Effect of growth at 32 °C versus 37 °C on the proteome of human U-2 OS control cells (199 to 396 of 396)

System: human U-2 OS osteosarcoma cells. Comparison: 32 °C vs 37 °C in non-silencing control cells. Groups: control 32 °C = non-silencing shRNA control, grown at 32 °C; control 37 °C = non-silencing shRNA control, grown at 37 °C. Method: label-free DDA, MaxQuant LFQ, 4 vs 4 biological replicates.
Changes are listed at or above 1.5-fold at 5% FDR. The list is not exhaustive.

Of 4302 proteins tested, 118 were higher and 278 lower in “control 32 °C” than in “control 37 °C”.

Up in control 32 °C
Gene	Fold	Consistent replicates
CTH	1.6x	4/4
PPP2R1B	1.6x	4/4
BLTP3A	1.6x	4/4
CDKN2AIPNL	1.6x	2/2
TXNRD1	1.6x	4/4
DDX46	1.6x	4/4
DHX30	1.6x	4/4
FUS	1.6x	4/4
TRMT6	1.6x	4/4
SLC38A2	1.6x	4/4
EMG1	1.6x	4/4
ALDH2	1.6x	4/4
GCFC2	1.6x	4/4
LDHA	1.6x	4/4
SORBS3	1.6x	3/3
HMGB3	1.6x	4/4
LGALSL	1.6x	4/4
MTHFD2	1.5x	4/4
GARS1	1.5x	4/4
SYAP1	1.5x	4/4
SRXN1	1.5x	4/4
UBE2M	1.5x	4/4
PBK	1.5x	4/4
CA2	1.5x	4/4
HIGD1A	1.5x	4/4
DMAC2L	1.5x	4/4
SCRN2	1.5x	4/4
CAPN5	1.5x	4/4
ACADSB	1.5x	4/4
NOLC1	1.5x	4/4
UACA	1.5x	4/4
TFB2M	1.5x	4/4
EMD	1.5x	4/4
QPCTL	1.5x	4/4

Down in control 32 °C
Gene	Fold	Consistent replicates
ALDH6A1	1.9x	4/4
ACSF2	1.9x	4/4
SYNE2	1.9x	4/4
MYOF	1.9x	4/4
LIPA	1.9x	3/3
GGT7	1.9x	4/4
ADAM10	1.9x	4/4
DST	1.8x	4/4
GLB1	1.8x	4/4
EPHX1	1.8x	4/4
AGTRAP	1.8x	4/4
C11orf54	1.8x	4/4
FNBP1L	1.8x	4/4
TRADD	1.8x	4/4
ETV6	1.8x	3/3
STEAP3	1.8x	4/4
CACNA2D1	1.8x	3/3
CTSB	1.8x	4/4
ZNF622	1.8x	4/4
USP28	1.8x	4/4
PTK7	1.8x	4/4
ITGA3	1.8x	4/4
PPIL2	1.8x	4/4
ALDH4A1	1.8x	4/4
CDH2	1.8x	4/4
DYNC1LI2	1.8x	4/4
NDUFB8	1.8x	3/3
ALG6	1.8x	4/4
IKBIP	1.8x	4/4
ITGA2	1.8x	4/4
CHID1	1.8x	3/3
PTGIS	1.8x	4/4
ITGB1	1.8x	4/4
TMEM41B	1.7x	3/3
NMD3	1.7x	4/4
NUCB1	1.7x	4/4
NDUFA7	1.7x	4/4
BAX	1.7x	4/4
TM9SF1	1.7x	4/4
RRM2	1.7x	4/4
OSBPL10	1.7x	4/4
RAB6B	1.7x	2/2
ALDH1L1	1.7x	3/3
COLGALT1	1.7x	4/4
ANKFY1	1.7x	4/4
NDUFA12	1.7x	4/4
ANXA4	1.7x	4/4
NDUFV1	1.7x	4/4
LRP1	1.7x	4/4
ITPR3	1.7x	4/4
SDSL	1.7x	4/4
ADPGK	1.7x	4/4
HADH	1.7x	4/4
CTSA	1.7x	4/4
PI4KA	1.7x	4/4
CRELD2	1.7x	4/4
HSD17B4	1.7x	4/4
AKT3	1.7x	3/3
MANF	1.7x	4/4
PDLIM4	1.7x	4/4
SPR	1.7x	4/4
NDUFS1	1.7x	4/4
GNS	1.7x	4/4
SMARCC2	1.7x	4/4
ERGIC1	1.7x	4/4
PALLD	1.7x	4/4
EPHB2	1.7x	2/2
SERPINE2	1.7x	4/4
AARS2	1.6x	4/4
STAT5B/STAT5A	1.6x	4/4
FNDC3A	1.6x	4/4
ITGAV	1.6x	4/4
PLAU	1.6x	4/4
CCM2	1.6x	4/4
NUDCD3	1.6x	4/4
DYSF	1.6x	4/4
CALR	1.6x	4/4
ACO1	1.6x	4/4
DHX36	1.6x	4/4
PCYOX1L	1.6x	4/4
TP53BP1	1.6x	4/4
TOLLIP	1.6x	3/3
HMGCL	1.6x	4/4
TPP2	1.6x	4/4
PDLIM5	1.6x	4/4
GAA	1.6x	4/4
MVP	1.6x	4/4
POGLUT2	1.6x	3/3
PYGL	1.6x	4/4
TBCD	1.6x	4/4
P4HA1	1.6x	4/4
KHDRBS3	1.6x	4/4
NDUFA10	1.6x	4/4
PPIB	1.6x	4/4
CYBC1	1.6x	4/4
CAP2	1.6x	4/4
CLEC11A	1.6x	2/2
COQ8B	1.6x	4/4
TGM2	1.6x	4/4
EML4	1.6x	4/4
NAGK	1.6x	4/4
L2HGDH	1.6x	4/4
ANKHD1	1.6x	2/2
HEXB	1.6x	4/4
EDF1	1.6x	4/4
PLEKHA5	1.6x	3/3
CRMP1	1.6x	2/2
ADD1	1.6x	4/4
NDUFS4	1.6x	4/4
CUL4A	1.6x	4/4
MMP14	1.6x	4/4
ENPP1	1.6x	4/4
SGSH	1.6x	4/4
ACP2	1.6x	4/4
PLOD3	1.6x	4/4
UBE2H	1.6x	3/3
FAM114A1	1.6x	4/4
VPS13C	1.6x	4/4
GLRX	1.6x	4/4
RAP1GDS1	1.6x	4/4
CNN2	1.6x	4/4
GALNT2	1.6x	4/4
PMM1	1.6x	4/4
GALE	1.6x	4/4
ELMO2	1.6x	4/4
GSN	1.6x	4/4
MOB1B	1.6x	4/4
LHPP	1.5x	4/4
SFXN3	1.5x	4/4
COMMD7	1.5x	2/2
TMX3	1.5x	4/4
NDUFV2	1.5x	4/4
MROH1	1.5x	4/4
AACS	1.5x	4/4
LOXL4	1.5x	2/2
GATD3	1.5x	4/4
NDUFA2	1.5x	4/4
ENAH	1.5x	4/4
PTK2	1.5x	4/4
LMCD1	1.5x	4/4
STT3A	1.5x	4/4
CAMK2D	1.5x	4/4
MINPP1	1.5x	3/3
KCTD12	1.5x	4/4
ATP6V1D	1.5x	4/4
ERLIN2	1.5x	4/4
DPYSL3	1.5x	4/4
SPATS2L	1.5x	2/2
HECTD3	1.5x	3/3
PTAR1	1.5x	4/4
NTM	1.5x	4/4
RPN1	1.5x	4/4
CD63	1.5x	4/4
ATP13A1	1.5x	4/4
PLIN2	1.5x	4/4
SELENOO	1.5x	2/2
MT-ND5	1.5x	2/2
EXOC1	1.5x	4/4
SAMHD1	1.5x	4/4
ROBO1	1.5x	2/2
CTSD	1.5x	4/4
SRP9	1.5x	4/4
ERP29	1.5x	4/4
NDUFB3	1.5x	4/4